Gallus gallus RBFOX2 (RNA binding protein fox-1 homolog 2)

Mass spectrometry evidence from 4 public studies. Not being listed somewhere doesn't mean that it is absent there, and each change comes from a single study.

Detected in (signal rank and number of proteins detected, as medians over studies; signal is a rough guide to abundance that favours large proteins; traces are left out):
chondrogenic micromass culture  rank 1300 of 5900 (1 study)
brain  rank 1800 of 6300 (1 study)
embryonic fibroblasts  rank 1400 of 2300 (1 study)
midbrain  rank 2500 of 5800 (1 study)

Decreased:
chondrogenic micromass cultures from chicken embryonic limb bud chondroprogenitor cells; day 15 vs day 1 of chondrogenic culture: 2× (n=3)